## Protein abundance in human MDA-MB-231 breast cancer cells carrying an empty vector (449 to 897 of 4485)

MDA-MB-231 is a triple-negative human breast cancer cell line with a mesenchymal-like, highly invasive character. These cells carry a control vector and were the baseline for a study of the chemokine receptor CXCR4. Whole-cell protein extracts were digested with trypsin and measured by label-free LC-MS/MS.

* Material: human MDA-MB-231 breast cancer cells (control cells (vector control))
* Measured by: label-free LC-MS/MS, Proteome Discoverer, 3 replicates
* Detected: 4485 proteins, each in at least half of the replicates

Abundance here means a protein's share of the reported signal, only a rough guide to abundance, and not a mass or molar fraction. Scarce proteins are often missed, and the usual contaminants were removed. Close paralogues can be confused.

PGD (6-phosphogluconate dehydrogenase, decarboxylating): 0.045%; COPA (Coatomer subunit alpha): 0.045%; BAG2 (BAG family molecular chaperone regulator 2): 0.045%; PSMA6 (Proteasome subunit alpha type-6): 0.045%; RBM3 (RNA-binding protein 3): 0.044%; SUMO2 (Small ubiquitin-related modifier 2): 0.044%; DLD (Dihydrolipoyl dehydrogenase, mitochondrial): 0.044%; VDAC2 (Non-selective voltage-gated ion channel VDAC2): 0.044%; UBAP2L (Ubiquitin-associated protein 2-like): 0.044%; WASHC4 (WASH complex subunit 4): 0.044%; DST (Dystonin): 0.044%; DDX39B (Spliceosome RNA helicase DDX39B): 0.044%.
MCM3 (DNA replication licensing factor MCM3): 0.044%; CLIC4 (Chloride intracellular channel protein 4): 0.044%; SRSF1 (Serine/arginine-rich splicing factor 1): 0.044%; RPS17 (Small ribosomal subunit protein eS17): 0.044%; NANS (N-acetylneuraminate-9-phosphate synthase): 0.043%; HNRNPC (Heterogeneous nuclear ribonucleoproteins C1/C2): 0.043%; WASHC5 (WASH complex subunit 5): 0.043%; RHOA (Transforming protein RhoA): 0.043%; LARP1 (La-related protein 1): 0.043%; LIMA1 (LIM domain and actin-binding protein 1): 0.043%; AP2M1 (AP-2 complex subunit mu): 0.043%; HLA-C (HLA class I histocompatibility antigen, C alpha chain): 0.043%.
FH (Fumarate hydratase, mitochondrial): 0.042%; CDC27 (Cell division cycle protein 27 homolog): 0.042%; TXNDC5 (Thioredoxin domain-containing protein 5): 0.042%; CARS1 (Cysteine--tRNA ligase, cytoplasmic): 0.042%; CYCS (Cytochrome c): 0.042%; SF3B3 (Splicing factor 3B subunit 3): 0.042%; THRAP3 (Thyroid hormone receptor-associated protein 3): 0.042%; EIF5B (Eukaryotic translation initiation factor 5B): 0.042%; CNN3 (Calponin-3): 0.042%; OSBPL3 (Oxysterol-binding protein-related protein 3): 0.042%; EIF2S2 (Eukaryotic translation initiation factor 2 subunit 2): 0.041%; S100A11 (Protein S100-A11): 0.041%.
CALM3 (Calmodulin-3): 0.041%; CAPZA1 (F-actin-capping protein subunit alpha-1): 0.041%; RPL29 (Large ribosomal subunit protein eL29): 0.041%; SF3A1 (Splicing factor 3A subunit 1): 0.041%; IARS1 (Isoleucine--tRNA ligase, cytoplasmic): 0.041%; CORO1B (Coronin-1B): 0.04%; OLA1 (Obg-like ATPase 1): 0.04%; MCM2 (DNA replication licensing factor MCM2): 0.04%; RBBP7 (Histone-binding protein RBBP7): 0.04%; RARS1 (Arginine--tRNA ligase, cytoplasmic): 0.04%; PLS3 (Plastin-3): 0.04%; GTF2H2 (General transcription factor IIH subunit 2): 0.04%.
CDC42 (Cell division control protein 42 homolog): 0.04%; ANP32A (Acidic leucine-rich nuclear phosphoprotein 32 family member A): 0.04%; INF2 (Inverted formin-2): 0.039%; THOC3 (THO complex subunit 3): 0.039%; RUVBL2 (RuvB-like 2): 0.039%; NSUN2 (RNA cytosine C(5)-methyltransferase NSUN2): 0.039%; RPS20 (Small ribosomal subunit protein uS10): 0.039%; MYL12B (Myosin regulatory light chain 12B): 0.039%; EIF3E (Eukaryotic translation initiation factor 3 subunit E): 0.039%; COPB2 (Coatomer subunit beta'): 0.039%; UPF1 (Regulator of nonsense transcripts 1): 0.039%; DDX46 (Probable ATP-dependent RNA helicase DDX46): 0.039%.
HADH (Hydroxyacyl-coenzyme A dehydrogenase, mitochondrial): 0.039%; EIF3F (Eukaryotic translation initiation factor 3 subunit F): 0.039%; FEN1 (Flap endonuclease 1): 0.038%; GOT1 (Aspartate aminotransferase, cytoplasmic): 0.038%; AP2B1 (AP-2 complex subunit beta): 0.038%; PSMD13 (26S proteasome non-ATPase regulatory subunit 13): 0.038%; SEPTIN2 (Septin-2): 0.038%; QRICH1 (Transcriptional regulator QRICH1): 0.038%; HDLBP (Vigilin): 0.038%; OXSR1 (Serine/threonine-protein kinase OSR1): 0.038%; PSMA7 (Proteasome subunit alpha type-7): 0.038%; CAPRIN1 (Caprin-1): 0.038%.
AP2A1 (AP-2 complex subunit alpha-1): 0.038%; ILK (Scaffold protein ILK): 0.038%; SERPINB1 (Leukocyte elastase inhibitor): 0.038%; RABGAP1 (Rab GTPase-activating protein 1): 0.037%; MYO1C (Unconventional myosin-Ic): 0.037%; MCM6 (DNA replication licensing factor MCM6): 0.037%; MCM7 (DNA replication licensing factor MCM7): 0.037%; UAP1 (UDP-N-acetylhexosamine pyrophosphorylase): 0.037%; ARPC5 (Actin-related protein 2/3 complex subunit 5): 0.037%; CHD4 (Chromodomain-helicase-DNA-binding protein 4): 0.037%; LARS1 (Leucine--tRNA ligase, cytoplasmic): 0.036%; VPS35 (Vacuolar protein sorting-associated protein 35): 0.036%.
SNX6 (Sorting nexin-6): 0.036%; NACA (Nascent polypeptide-associated complex subunit alpha): 0.036%; TJP1 (Tight junction protein 1): 0.036%; PRRC2C (Protein PRRC2C): 0.036%; HCFC1 (Host cell factor 1): 0.036%; UQCRC1 (Cytochrome b-c1 complex subunit 1, mitochondrial): 0.036%; ZYX (Zyxin): 0.036%; YARS1 (Tyrosine--tRNA ligase, cytoplasmic): 0.036%; EIF3G (Eukaryotic translation initiation factor 3 subunit G): 0.036%; IPO7 (Importin-7): 0.036%; H1-2 (Histone H1.2): 0.036%; PPIF (Peptidyl-prolyl cis-trans isomerase F, mitochondrial): 0.036%.
SRRT (Serrate RNA effector molecule homolog): 0.036%; RPL27A (Large ribosomal subunit protein uL15): 0.036%; ARPC3 (Actin-related protein 2/3 complex subunit 3): 0.035%; NNT (NAD(P) transhydrogenase, mitochondrial): 0.035%; GSS (Glutathione synthetase): 0.035%; SMC1A (Structural maintenance of chromosomes protein 1A): 0.035%; ELAVL1 (ELAV-like protein 1): 0.035%; UBE2V1 (Ubiquitin-conjugating enzyme E2 variant 1): 0.035%; ADK (Adenosine kinase): 0.035%; DLST (Dihydrolipoyllysine-residue succinyltransferase component of 2-oxoglutarate dehydrogenase complex, mitochondrial): 0.035%; SRSF3 (Serine/arginine-rich splicing factor 3): 0.035%; KHDRBS1 (KH domain-containing, RNA-binding, signal transduction-associated protein 1): 0.035%.
PURB (Transcriptional regulator protein Pur-beta): 0.035%; STT3B (Dolichyl-diphosphooligosaccharide--protein glycosyltransferase subunit STT3B): 0.035%; ALDH9A1 (4-trimethylaminobutyraldehyde dehydrogenase): 0.035%; EML4 (Echinoderm microtubule-associated protein-like 4): 0.035%; NEDD4 (E3 ubiquitin-protein ligase NEDD4): 0.035%; DPYSL2 (Dihydropyrimidinase-related protein 2): 0.035%; STK10 (Serine/threonine-protein kinase 10): 0.034%; RPL22 (Large ribosomal subunit protein eL22): 0.034%; ATP2B1 (Plasma membrane calcium-transporting ATPase 1): 0.034%; PSME1 (Proteasome activator complex subunit 1): 0.034%; SRPK1 (SRSF protein kinase 1): 0.034%; RNH1 (Ribonuclease inhibitor): 0.034%.
SON (Protein SON): 0.034%; ACTR2 (Actin-related protein 2): 0.034%; ADAR (Double-stranded RNA-specific adenosine deaminase): 0.034%; TGOLN2 (Trans-Golgi network integral membrane protein 2): 0.034%; DNMT1 (DNA (cytosine-5)-methyltransferase 1): 0.034%; RPS26 (Small ribosomal subunit protein eS26): 0.034%; CAPZB (F-actin-capping protein subunit beta): 0.034%; PC (Pyruvate carboxylase, mitochondrial): 0.034%; SEPTIN11 (Septin-11): 0.033%; DNAJC7 (DnaJ homolog subfamily C member 7): 0.033%; TTLL12 (Tubulin--tyrosine ligase-like protein 12): 0.033%; PSME2 (Proteasome activator complex subunit 2): 0.033%.
MCM4 (DNA replication licensing factor MCM4): 0.033%; WARS1 (Tryptophan--tRNA ligase, cytoplasmic): 0.033%; ANXA7 (Annexin A7): 0.033%; CHMP4B (Charged multivesicular body protein 4b): 0.033%; SMCHD1 (Structural maintenance of chromosomes flexible hinge domain-containing protein 1): 0.033%; ATP5F1C (ATP synthase F(1) complex subunit gamma, mitochondrial): 0.033%; TUBB6 (Tubulin beta-6 chain): 0.033%; PSMA4 (Proteasome subunit alpha type-4): 0.033%; DCTN1 (Dynactin subunit 1): 0.033%; FUNDC2 (FUN14 domain-containing protein 2): 0.033%; RTCB (RNA-splicing ligase RtcB homolog): 0.033%; PSPC1 (Paraspeckle component 1): 0.033%.
SPTBN4 (Spectrin beta chain, non-erythrocytic 4): 0.033%; HSPA4L (Heat shock 70 kDa protein 4L): 0.032%; ATAD3A (ATPase family AAA domain-containing protein 3A): 0.032%; DNM2 (Dynamin-2): 0.032%; PPP1R12A (Protein phosphatase 1 regulatory subunit 12A): 0.032%; PSMD6 (26S proteasome non-ATPase regulatory subunit 6): 0.032%; ACTR1A (Alpha-centractin): 0.032%; RUVBL1 (RuvB-like 1): 0.032%; LBR (Delta(14)-sterol reductase LBR): 0.032%; PRPF40A (Pre-mRNA-processing factor 40 homolog A): 0.032%; XRN2 (5'-3' exoribonuclease 2): 0.032%; MVP (Major vault protein): 0.032%.
TMA7 (Translation machinery-associated protein 7): 0.032%; PSMC5 (26S proteasome regulatory subunit 8): 0.032%; CHCHD3 (MICOS complex subunit MIC19): 0.032%; SUN2 (SUN domain-containing protein 2): 0.032%; DNAJB1 (DnaJ homolog subfamily B member 1): 0.032%; U2AF2 (Splicing factor U2AF 65 kDa subunit): 0.032%; PSMD7 (26S proteasome non-ATPase regulatory subunit 7): 0.032%; WDR55 (WD repeat-containing protein 55): 0.032%; PAPSS2 (Bifunctional 3'-phosphoadenosine 5'-phosphosulfate synthase 2): 0.032%; TRA2B (Transformer-2 protein homolog beta): 0.031%; ATL3 (Atlastin-3): 0.031%; CAPNS1 (Calpain small subunit 1): 0.031%.
RPL32 (Large ribosomal subunit protein eL32): 0.031%; AARS1 (Alanine--tRNA ligase, cytoplasmic): 0.031%; HNRNPA3 (Heterogeneous nuclear ribonucleoprotein A3): 0.031%; EEA1 (Early endosome antigen 1): 0.031%; AURKA (Aurora kinase A): 0.031%; TOMM34 (Mitochondrial import receptor subunit TOM34): 0.031%; BRD4 (Bromodomain-containing protein 4): 0.031%; PSMB5 (Proteasome subunit beta type-5): 0.031%; PFAS (Phosphoribosylformylglycinamidine synthase): 0.031%; GNB2 (Guanine nucleotide-binding protein G(I)/G(S)/G(T) subunit beta-2): 0.031%; ERP29 (Endoplasmic reticulum resident protein 29): 0.031%; PSMB7 (Proteasome subunit beta type-7): 0.031%.
UQCRC2 (Cytochrome b-c1 complex subunit 2, mitochondrial): 0.031%; BZW2 (eIF5-mimic protein 1): 0.031%; EIF4G2 (Eukaryotic translation initiation factor 4 gamma 2): 0.031%; EIF3D (Eukaryotic translation initiation factor 3 subunit D): 0.031%; BCCIP (BRCA2 and CDKN1A-interacting protein): 0.031%; GFPT1 (Glutamine--fructose-6-phosphate aminotransferase [isomerizing] 1): 0.031%; PRPS2 (Ribose-phosphate pyrophosphokinase 2): 0.03%; IDH3A (Isocitrate dehydrogenase [NAD] subunit alpha, mitochondrial): 0.03%; NASP (Nuclear autoantigenic sperm protein): 0.03%; PSMB6 (Proteasome subunit beta type-6): 0.03%; SLC2A1 (Solute carrier family 2, facilitated glucose transporter member 1): 0.03%; MTDH (Protein LYRIC): 0.03%.
DNAJA2 (DnaJ homolog subfamily A member 2): 0.03%; BAZ1A (Bromodomain adjacent to zinc finger domain protein 1A): 0.03%; SH3BGRL3 (SH3 domain-binding glutamic acid-rich-like protein 3): 0.03%; PSMD12 (26S proteasome non-ATPase regulatory subunit 12): 0.03%; TYMS (Thymidylate synthase): 0.03%; ATIC (Bifunctional purine biosynthesis protein ATIC): 0.03%; CAVIN2 (Caveolae-associated protein 2): 0.03%; SNRPD2 (Small nuclear ribonucleoprotein Sm D2): 0.03%; AFG3L2 (Mitochondrial inner membrane m-AAA protease component AFG3L2): 0.03%; XPO1 (Exportin-1): 0.03%; PSMD4 (26S proteasome non-ATPase regulatory subunit 4): 0.029%; UBE2N (Ubiquitin-conjugating enzyme E2 N): 0.029%.
SRP14 (Signal recognition particle 14 kDa protein): 0.029%; TOP2A (DNA topoisomerase 2-alpha): 0.029%; PSME3 (Proteasome activator complex subunit 3): 0.029%; OPA1 (Dynamin-like GTPase OPA1, mitochondrial): 0.029%; RANGAP1 (Ran GTPase-activating protein 1): 0.029%; NUP93 (Nuclear pore complex protein Nup93): 0.029%; PTK2 (Focal adhesion kinase 1): 0.029%; USP7 (Ubiquitin carboxyl-terminal hydrolase 7): 0.029%; ACO1 (Cytoplasmic aconitate hydratase): 0.029%; HINT1 (Adenosine 5'-monophosphoramidase HINT1): 0.029%; TES (Testin): 0.029%; HNRNPUL1 (Heterogeneous nuclear ribonucleoprotein U-like protein 1): 0.029%.
USO1 (General vesicular transport factor p115): 0.029%; ATP5PB (ATP synthase peripheral stalk subunit b, mitochondrial): 0.029%; PLXNB2 (Plexin-B2): 0.029%; EXOSC10 (Exosome complex component 10): 0.028%; AK2 (Adenylate kinase 2, mitochondrial): 0.028%; RANBP1 (Ran-specific GTPase-activating protein): 0.028%; SFXN1 (Sideroflexin-1): 0.028%; PPID (Peptidyl-prolyl cis-trans isomerase D): 0.028%; PDXK (Pyridoxal kinase): 0.028%; SLK (STE20-like serine/threonine-protein kinase): 0.028%; EIF3I (Eukaryotic translation initiation factor 3 subunit I): 0.028%; USP47 (Ubiquitin carboxyl-terminal hydrolase 47): 0.028%.
UBE2K (Ubiquitin-conjugating enzyme E2 K): 0.028%; PTPN14 (Tyrosine-protein phosphatase non-receptor type 14): 0.028%; VASP (Vasodilator-stimulated phosphoprotein): 0.028%; RPL36A (Large ribosomal subunit protein eL42): 0.028%; UMPS (Uridine 5'-monophosphate synthase): 0.028%; AK1 (Adenylate kinase isoenzyme 1): 0.028%; UBA2 (SUMO-activating enzyme subunit 2): 0.028%; PPP1R21 (Protein phosphatase 1 regulatory subunit 21): 0.028%; UBA6 (Ubiquitin-like modifier-activating enzyme 6): 0.028%; PTGES3 (Prostaglandin E synthase 3): 0.028%; MAD1L1 (Mitotic spindle assembly checkpoint protein MAD1): 0.028%; CUL4B (Cullin-4B): 0.028%.
REEP5 (Receptor expression-enhancing protein 5): 0.028%; OGDH (2-oxoglutarate dehydrogenase complex component E1): 0.028%; SSBP1 (Single-stranded DNA-binding protein, mitochondrial): 0.027%; RSL1D1 (Ribosomal L1 domain-containing protein 1): 0.027%; ACIN1 (Apoptotic chromatin condensation inducer in the nucleus): 0.027%; TMEM109 (Voltage-gated monoatomic cation channel TMEM109): 0.027%; STK38 (Serine/threonine-protein kinase 38): 0.027%; SFN (14-3-3 protein sigma): 0.027%; TNPO1 (Transportin-1): 0.027%; ANP32B (Acidic leucine-rich nuclear phosphoprotein 32 family member B): 0.027%; ECE1 (Endothelin-converting enzyme 1): 0.027%; CCDC124 (Coiled-coil domain-containing protein 124): 0.027%.
CYFIP1 (Cytoplasmic FMR1-interacting protein 1): 0.027%; SRRM2 (Serine/arginine repetitive matrix protein 2): 0.027%; TSPO (Translocator protein): 0.027%; SF3A3 (Splicing factor 3A subunit 3): 0.027%; LAMP2 (Lysosome-associated membrane glycoprotein 2): 0.027%; SRP72 (Signal recognition particle subunit SRP72): 0.027%; ALDH2 (Aldehyde dehydrogenase, mitochondrial): 0.027%; PTPN11 (Tyrosine-protein phosphatase non-receptor type 11): 0.027%; EDF1 (Endothelial differentiation-related factor 1): 0.027%; GPD2 (Glycerol-3-phosphate dehydrogenase, mitochondrial): 0.027%; RHEB (GTP-binding protein Rheb): 0.027%; SPR (Sepiapterin reductase): 0.027%.
CAST (Calpastatin): 0.027%; ARPC2 (Actin-related protein 2/3 complex subunit 2): 0.027%; ERLIN1 (Erlin-1): 0.027%; FAM3C (Protein FAM3C): 0.027%; CIP2A (Protein CIP2A): 0.026%; ARF4 (ADP-ribosylation factor 4): 0.026%; SH3KBP1 (SH3 domain-containing kinase-binding protein 1): 0.026%; PAK2 (Serine/threonine-protein kinase PAK 2): 0.026%; APMAP (Adipocyte plasma membrane-associated protein): 0.026%; GBE1 (1,4-alpha-glucan-branching enzyme): 0.026%; RAB5C (Ras-related protein Rab-5C): 0.026%; PYGB (Glycogen phosphorylase, brain form): 0.026%.
DDAH1 (N(G),N(G)-dimethylarginine dimethylaminohydrolase 1): 0.026%; SBDS (Ribosome maturation protein SBDS): 0.026%; SNRPA (U1 small nuclear ribonucleoprotein A): 0.026%; ESYT1 (Extended synaptotagmin-1): 0.026%; FDPS (Farnesyl pyrophosphate synthase): 0.026%; TRIP10 (Cdc42-interacting protein 4): 0.026%; NAT10 (RNA cytidine acetyltransferase): 0.026%; HP1BP3 (Heterochromatin protein 1-binding protein 3): 0.026%; TFAM (Transcription factor A, mitochondrial): 0.026%; SERPINB9 (Serpin B9): 0.026%; FXR1 (RNA-binding protein FXR1): 0.026%; PACSIN2 (Protein kinase C and casein kinase substrate in neurons protein 2): 0.026%.
IKBIP (Inhibitor of nuclear factor kappa-B kinase-interacting protein): 0.026%; TIMM44 (Mitochondrial import inner membrane translocase subunit TIM44): 0.026%; PARVA (Alpha-parvin): 0.026%; DNAJC8 (DnaJ homolog subfamily C member 8): 0.026%; ZFR (Zinc finger RNA-binding protein): 0.026%; API5 (Apoptosis inhibitor 5): 0.026%; PPP2R5D (Serine/threonine-protein phosphatase 2A 56 kDa regulatory subunit delta isoform): 0.026%; CCNB1 (G2/mitotic-specific cyclin-B1): 0.025%; CUL4A (Cullin-4A): 0.025%; UBXN1 (UBX domain-containing protein 1): 0.025%; CTPS1 (CTP synthase 1): 0.025%; ASNS (Asparagine synthetase [glutamine-hydrolyzing]): 0.025%.
ARGLU1 (Arginine and glutamate-rich protein 1): 0.025%; HDGF (Hepatoma-derived growth factor): 0.025%; MCM5 (DNA replication licensing factor MCM5): 0.025%; TNKS1BP1 (182 kDa tankyrase-1-binding protein): 0.025%; SEC22B (Vesicle-trafficking protein SEC22b): 0.025%; DPP3 (Dipeptidyl peptidase 3): 0.025%; RPL36 (Large ribosomal subunit protein eL36): 0.025%; VAPB (Vesicle-associated membrane protein-associated protein B/C): 0.025%; GTF2I (General transcription factor II-I): 0.025%; PALM2AKAP2 (PALM2-AKAP2 fusion protein): 0.025%; CC2D1B (Coiled-coil and C2 domain-containing protein 1B): 0.025%; RPL24 (Large ribosomal subunit protein eL24): 0.025%.
DDX1 (ATP-dependent RNA helicase DDX1): 0.025%; ARHGEF1 (Rho guanine nucleotide exchange factor 1): 0.025%; PPME1 (Protein phosphatase methylesterase 1): 0.025%; SAR1A (Small COPII coat GTPase SAR1A): 0.025%; DDX17 (Probable ATP-dependent RNA helicase DDX17): 0.025%; CLTB (Clathrin light chain B): 0.024%; KIFC1 (Kinesin-like protein KIFC1): 0.024%; STX10 (Syntaxin-10): 0.024%; EBNA1BP2 (Probable rRNA-processing protein EBP2): 0.024%; PSMB1 (Proteasome subunit beta type-1): 0.024%; SRP68 (Signal recognition particle subunit SRP68): 0.024%; FUBP1 (Far upstream element-binding protein 1): 0.024%.
LGALS3 (Galectin-3): 0.024%; CNDP2 (Cytosolic non-specific dipeptidase): 0.024%; TPP2 (Tripeptidyl-peptidase 2): 0.024%; UBE2L3 (Ubiquitin-conjugating enzyme E2 L3): 0.024%; PDAP1 (28 kDa heat- and acid-stable phosphoprotein): 0.024%; RTRAF (RNA transcription, translation and transport factor protein): 0.024%; HDAC2 (Histone deacetylase 2): 0.024%; HNRNPF (Heterogeneous nuclear ribonucleoprotein F): 0.024%; TCERG1 (Transcription elongation regulator 1): 0.024%; ABCF1 (ATP-binding cassette sub-family F member 1): 0.024%; LMAN1 (Protein ERGIC-53): 0.024%; GSPT1 (Eukaryotic peptide chain release factor GTP-binding subunit ERF3A): 0.024%.
ARPC1B (Actin-related protein 2/3 complex subunit 1B): 0.024%; HADHB (Trifunctional enzyme subunit beta, mitochondrial): 0.024%; NNMT (Nicotinamide N-methyltransferase): 0.024%; RPL37 (Large ribosomal subunit protein eL37): 0.024%; EIF1AX (Eukaryotic translation initiation factor 1A, X-chromosomal): 0.024%; IPO9 (Importin-9): 0.024%; NSFL1C (NSFL1 cofactor p47): 0.024%; SLC25A5 (ADP/ATP translocase 2): 0.024%; PPCS (Phosphopantothenate--cysteine ligase): 0.024%; ACOT9 (Acyl-coenzyme A thioesterase 9, mitochondrial): 0.023%; SNRPB (Small nuclear ribonucleoprotein-associated proteins B and B'): 0.023%; EXOC1 (Exocyst complex component 1): 0.023%.
SEC61A1 (Protein transport protein Sec61 subunit alpha isoform 1): 0.023%; PUF60 (Poly(U)-binding-splicing factor PUF60): 0.023%; SAFB2 (Scaffold attachment factor B2): 0.023%; ATXN2L (Ataxin-2-like protein): 0.023%; DTYMK (Thymidylate kinase): 0.023%; ST13 (Hsc70-interacting protein): 0.023%; HNRNPUL2 (Heterogeneous nuclear ribonucleoprotein U-like protein 2): 0.023%; RBM25 (RNA-binding protein 25): 0.023%; PPP5C (Serine/threonine-protein phosphatase 5): 0.023%; NUDCD1 (NudC domain-containing protein 1): 0.023%; RPS29 (Small ribosomal subunit protein uS14): 0.023%; TRIM25 (E3 ubiquitin/ISG15 ligase TRIM25): 0.023%.
G3BP2 (Ras GTPase-activating protein-binding protein 2): 0.023%; UGP2 (UTP--glucose-1-phosphate uridylyltransferase): 0.023%; FAM120A (Constitutive coactivator of PPAR-gamma-like protein 1): 0.023%; ARHGAP1 (Rho GTPase-activating protein 1): 0.023%; LONP1 (Lon protease homolog, mitochondrial): 0.023%; ZNF185 (Zinc finger protein 185): 0.023%; USP5 (Ubiquitin carboxyl-terminal hydrolase 5): 0.023%; ANXA11 (Annexin A11): 0.023%; SUCLG1 (Succinate--CoA ligase [ADP/GDP-forming] subunit alpha, mitochondrial): 0.023%; LGALS3BP (Galectin-3-binding protein): 0.023%; RAC2 (Ras-related C3 botulinum toxin substrate 2): 0.023%; ILF2 (Interleukin enhancer-binding factor 2): 0.023%.
CHMP5 (Charged multivesicular body protein 5): 0.023%; ALDH7A1 (Alpha-aminoadipic semialdehyde dehydrogenase): 0.023%; RBM4 (RNA-binding protein 4): 0.023%; CYB5R3 (NADH-cytochrome b5 reductase 3): 0.023%; PFDN2 (Prefoldin subunit 2): 0.023%; DDX18 (ATP-dependent RNA helicase DDX18): 0.023%; HPCAL1 (Hippocalcin-like protein 1): 0.023%; PPP2CB (Serine/threonine-protein phosphatase 2A catalytic subunit beta isoform): 0.023%; SRP54 (Signal recognition particle subunit SRP54): 0.023%; ANLN (Anillin): 0.022%; SNX12 (Sorting nexin-12): 0.022%; PAWR (PRKC apoptosis WT1 regulator protein): 0.022%.
KLC2 (Kinesin light chain 2): 0.022%; SMARCA5 (SWI/SNF-related matrix-associated actin-dependent regulator of chromatin subfamily A member 5): 0.022%; MAT2A (S-adenosylmethionine synthase isoform type-2): 0.022%; ACADVL (Very long-chain specific acyl-CoA dehydrogenase, mitochondrial): 0.022%; CPNE3 (Copine-3): 0.022%; SLC16A3 (Monocarboxylate transporter 4): 0.022%; PTMS (Parathymosin): 0.022%; TPX2 (Targeting protein for Xklp2): 0.022%; RUFY1 (RUN and FYVE domain-containing protein 1): 0.022%; PSMA5 (Proteasome subunit alpha type-5): 0.022%; SNRPB2 (U2 small nuclear ribonucleoprotein B''): 0.022%; RNPEP (Aminopeptidase B): 0.022%.
SEC31A (Protein transport protein Sec31A): 0.022%; SART3 (Spliceosome associated factor 3, U4/U6 recycling protein): 0.022%; SEC23A (Protein transport protein Sec23A): 0.022%; ACAT2 (Acetyl-CoA acetyltransferase, cytosolic): 0.022%; MSH2 (DNA mismatch repair protein Msh2): 0.022%; NUP98 (Nuclear pore complex protein Nup98-Nup96): 0.022%; SWAP70 (Switch-associated protein 70): 0.022%; PSMD5 (26S proteasome non-ATPase regulatory subunit 5): 0.022%; PAFAH1B1 (Platelet-activating factor acetylhydrolase IB subunit beta): 0.022%; SDHB (Succinate dehydrogenase [ubiquinone] iron-sulfur subunit, mitochondrial): 0.022%; PRMT1 (Protein arginine N-methyltransferase 1): 0.022%; PFDN6 (Prefoldin subunit 6): 0.022%.
NCKAP1 (Nck-associated protein 1): 0.022%; PODXL (Podocalyxin): 0.022%; RPS28 (Small ribosomal subunit protein eS28): 0.022%; NUDT21 (Cleavage and polyadenylation specificity factor subunit 5): 0.022%; SF1 (Splicing factor 1): 0.022%; RBM8A (RNA-binding protein 8A): 0.022%; RPS21 (Small ribosomal subunit protein eS21): 0.022%; CNN2 (Calponin-2): 0.022%; ARPC4 (Actin-related protein 2/3 complex subunit 4): 0.022%; CRAT (Carnitine O-acetyltransferase): 0.022%; UGGT1 (UDP-glucose:glycoprotein glucosyltransferase 1): 0.021%; CLPTM1 (Putative lipid scramblase CLPTM1): 0.021%.
RRM2 (Ribonucleoside-diphosphate reductase subunit M2): 0.021%; MSH6 (DNA mismatch repair protein Msh6): 0.021%; IREB2 (Iron-responsive element-binding protein 2): 0.021%; NOP56 (Nucleolar protein 56): 0.021%; DLAT (Dihydrolipoyllysine-residue acetyltransferase component of pyruvate dehydrogenase complex, mitochondrial): 0.021%; RRM1 (Ribonucleoside-diphosphate reductase large subunit): 0.021%; PAFAH1B3 (Platelet-activating factor acetylhydrolase IB subunit alpha1): 0.021%; CD2AP (CD2-associated protein): 0.021%; FKBP1A (Peptidyl-prolyl cis-trans isomerase FKBP1A): 0.021%; HNRNPA0 (Heterogeneous nuclear ribonucleoprotein A0): 0.021%; RAB7A (Ras-related protein Rab-7a): 0.021%; DNM1L (Dynamin-1-like protein): 0.021%.
CSTF3 (Cleavage stimulation factor subunit 3): 0.021%; TARDBP (TAR DNA-binding protein 43): 0.021%; ALYREF (THO complex subunit 4): 0.021%; TMED10 (Transmembrane emp24 domain-containing protein 10): 0.021%; IDE (Insulin-degrading enzyme): 0.021%; ABCF2 (ATP-binding cassette sub-family F member 2): 0.021%; MAPK1 (Mitogen-activated protein kinase 1): 0.021%; PLEKHA5 (Pleckstrin homology domain-containing family A member 5): 0.021%; CYRIB (CYFIP-related Rac1 interactor B): 0.021%; PNN (Pinin): 0.021%; MARS1 (Methionine--tRNA ligase, cytoplasmic): 0.021%; HSD17B12 (Very-long-chain 3-oxoacyl-CoA reductase): 0.021%.
PDHX (Pyruvate dehydrogenase protein X component, mitochondrial): 0.021%; PCMT1 (Protein-L-isoaspartate(D-aspartate) O-methyltransferase): 0.021%; SLC25A1 (Tricarboxylate transport protein, mitochondrial): 0.021%; BSG (Basigin): 0.021%; RALY (RNA-binding protein Raly): 0.021%.